PF3D7_0609400 – Mitochondrial cardiolipin synthase, putative in Plasmodium falciparum

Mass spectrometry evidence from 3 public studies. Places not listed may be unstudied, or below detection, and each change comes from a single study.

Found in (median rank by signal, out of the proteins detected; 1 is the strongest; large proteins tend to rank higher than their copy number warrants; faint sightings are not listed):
  asexual blood stage (Plasmodium falciparum with Homo sapiens)  no. 2200 of 5900 (1 study)
  cultured cells  no. 2000 of 3800 (2 studies, 1900 to 2200)
  gametocytes  no. 2900 of 4300 (1 study)